snrpa U1 small nuclear ribonucleoprotein A in Danio rerio

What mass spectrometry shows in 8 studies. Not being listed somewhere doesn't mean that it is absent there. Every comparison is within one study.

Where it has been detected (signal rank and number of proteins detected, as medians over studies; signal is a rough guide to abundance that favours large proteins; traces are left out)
- larva — rank 350 of 1300 (1 study)
- endothelial cells — rank 790 of 2000 (1 study)
- PAC2 cells — rank 1400 of 6400 (1 study)
- larval trunk — rank 1800 of 5700 (1 study)
- liver — rank 2000 of 5200 (1 study)
- atrium — rank 2200 of 5300 (1 study)
- eye — rank 1600 of 2700 (1 study)
- embryo — rank 2000 of 3800 (1 study)
- ventricle — rank 2400 of 5000 (1 study)